## Depdc7 (DEP domain-containing protein 7) in Mus musculus

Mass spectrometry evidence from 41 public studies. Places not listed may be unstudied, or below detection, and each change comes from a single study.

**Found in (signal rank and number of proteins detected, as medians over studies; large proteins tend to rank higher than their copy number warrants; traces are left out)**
- MII oocytes	rank 870 of 5200 (3 studies, 850 to 1300)
- late 1-cell embryo	rank 1300 of 5200 (2 studies, 1100 to 1500)
- oocytes and preimplantation embryos	rank 1300 of 2600 (1 study)
- late 2-cell embryo	rank 2000 of 5200 (2 studies, 1700 to 2200)
- oocytes	rank 1500 of 2900 (2 studies, 1400 to 1700)
- 1-cell embryo	rank 1500 of 2500 (1 study)
- embryonic stem cells	rank 3400 of 5500 (8 studies, middle half 3100 to 4000)
- spermatogonia	rank 3200 of 4600 (1 study)
- kidney	rank 4700 of 8600 (2 studies, 3700 to 5700)
- MutuDC cells	rank 4100 of 6400 (1 study)
- liver	rank 4500 of 7600 (10 studies, middle half 4100 to 5000)
- kidney tubules	rank 4500 of 6600 (1 study)
- pancreatic cancer cells	rank 4800 of 7100 (1 study)
- ML-1 cells	rank 4800 of 7000 (1 study)
- pluripotent stem cells	rank 4800 of 7000 (1 study)

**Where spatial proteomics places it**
- cytoplasm	liver

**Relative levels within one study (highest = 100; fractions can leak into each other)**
- MII oocytes 100, late 1-cell embryo 70, late 2-cell embryo 39
- MII oocytes 100, late 1-cell embryo 82, 4-cell embryo 53, late 2-cell embryo 47, down to blastocyst 32

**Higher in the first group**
- 24 h of epiblast-like cell induction vs untreated, in mouse embryonic stem cells (E14TG2a) differentiated towards epiblast-like cells: 1.9-fold (n=4)
- 48 h of epiblast-like cell induction vs untreated, in mouse embryonic stem cells (E14TG2a) differentiated towards epiblast-like cells: 1.8-fold (n=4)
- zygotene vs leptotene spermatocytes, in sorted male germ cells from mouse testis: 1.9-fold (n=3)

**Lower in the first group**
- methyl beta-cyclodextrin (6 h) vs vehicle, in membrane fraction of bone marrow cells from INR leukemic mice cultured ex vivo: 1.5-fold (n=3)
- late 2-cell embryos vs late 1-cell embryos, in late 2-cell embryos of B6D2F1 mice vs late 1-cell embryos of B6D2F1 mice: 1.8-fold (n=2)
- late 2-cell embryo vs late 1-cell embryo, in mouse oocytes and preimplantation embryos: 1.7-fold (n=3)
- Neisseria OMVs (50 µg/mL, 24 h) vs PBS, in mouse macrophages in culture: 6.7-fold (n=3)
- IgE and IL-4 vs untreated, in cultured primary mouse mast cells: 1.6-fold (n=4)
- IgE and IL-33 vs untreated, in cultured primary mouse mast cells: 1.8-fold (n=4)
- 4F mini-oocytes (day 21) vs in vivo fully grown oocytes, in oocyte-like cells (mini-oocytes) induced in culture from mouse embryonic stem cells vs fully grown oocytes collected from ovaries of mice: 3.2-fold (n=3)
- 8F mini-oocytes (day 21) vs in vivo fully grown oocytes, in oocyte-like cells (mini-oocytes) induced in culture from mouse embryonic stem cells vs fully grown oocytes collected from ovaries of mice: quantified only in In vivo oocytes (n=3)

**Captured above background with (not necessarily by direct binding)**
- astrocyte TurboID pull-down vs tdTomato control pull-down, both PBS-injected, in streptavidin pull-downs of biotinylated proteins from cortex of adult mice with astrocyte-specific AAV expression: quantified only in TurboID PBS (n=3)
- astrocyte TurboID pull-down vs tdTomato control pull-down, both LPS-injected, in streptavidin pull-downs of biotinylated proteins from cortex of adult mice with astrocyte-specific AAV expression: quantified only in TurboID LPS (n=3)
- TurboID-TTP pull-down vs TurboID alone, both after LPS for 4 h, in streptavidin pull-downs of biotinylated proteins from mouse RAW264.7 macrophage cells expressing TurboID: 2-fold (n=3)

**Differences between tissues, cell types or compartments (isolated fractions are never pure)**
- MoVes vs large EVs, in extracellular vesicles from mouse 4T1 breast cancer cells: 2.2-fold lower (n=3)
- liver vs brain, in Mus musculus: 2.5-fold higher (n=2)